Title: B2R7U4, Heme oxygenase, Homo sapiens

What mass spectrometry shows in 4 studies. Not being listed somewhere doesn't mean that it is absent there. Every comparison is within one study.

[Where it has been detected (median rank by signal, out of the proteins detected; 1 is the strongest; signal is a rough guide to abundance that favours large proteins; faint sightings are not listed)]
gingival fibroblasts (Homo sapiens with Human alphaherpesvirus 1)	no. 630 of 5200 (1 study)
coronary artery smooth muscle cells	no. 1200 of 3600 (2 studies, 860 to 1600)
hTERT-BJ-5ta fibroblasts	no. 1600 of 2300 (1 study)

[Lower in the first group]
HSV-1 infection 36 h vs 0 h [human gingival fibroblasts cultured in vitro]: 1.5x (n=3)
HSV-1 infection 48 h vs 0 h [human gingival fibroblasts cultured in vitro]: 1.7x (n=3)
HSV-1 infection 72 h vs 0 h [human gingival fibroblasts cultured in vitro]: 2.1x (n=3)